== Proteins co-purifying with FLAG-tagged zinc-binding mutant TMEM106B C61S/C64S from human HEK293T cells ==

HEK293T cells were transiently transfected with 3xFLAG-tagged TMEM106B in which two cysteines of a cytosolic zinc-coordination motif were changed to serine (C61S/C64S). The study shows that this motif mediates zinc-dependent dimerization of TMEM106B. Anti-FLAG pull-downs were compared with negative-control pull-downs.

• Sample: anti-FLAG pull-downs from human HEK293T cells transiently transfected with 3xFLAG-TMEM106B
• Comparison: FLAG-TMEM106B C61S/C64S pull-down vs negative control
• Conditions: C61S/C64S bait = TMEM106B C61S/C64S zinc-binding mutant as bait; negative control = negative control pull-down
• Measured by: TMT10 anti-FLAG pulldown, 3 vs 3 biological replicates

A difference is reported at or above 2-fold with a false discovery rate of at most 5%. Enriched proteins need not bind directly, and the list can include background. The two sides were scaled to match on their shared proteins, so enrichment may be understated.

Of 1292 proteins tested, 11 were enriched.

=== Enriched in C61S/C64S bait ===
ABCB1 [P08183]: 3.1-fold, 3/3 agree, q=0.004; PTK7 [Q13308]: 3.1-fold, 3/3 agree, q=0.008; RRAS2 [P62070]: 2.8-fold, 3/3 agree, q=0.01; P4HB [P07237]: 2.5-fold, 3/3 agree, q=0.002; TMEM106B [Q9NUM4]: 2.4-fold, 3/3 agree, q=0.008; WWP2 [O00308]: 2.3-fold, 3/3 agree, q=0.01; GNAS [Q5JWF2]: 2.3-fold, 3/3 agree, q=0.003; GNAI3 [P08754]: 2.1-fold, 3/3 agree, q=0.004; NOTCH2 [Q04721]: 2.1-fold, 3/3 agree, q=0.009; GNB4 [Q9HAV0]: 2-fold, 3/3 agree, q=0.003; MFAP3 [P55082]: 2-fold, 3/3 agree, q=0.009.

Fewer proteins pass the threshold with this mutant bait. Those that do include ABCB1, PTK7, RRAS2, WWP2, NOTCH2 and heterotrimeric G-protein subunits. The desmosomal cadherins seen with the wild-type bait do not pass the threshold here.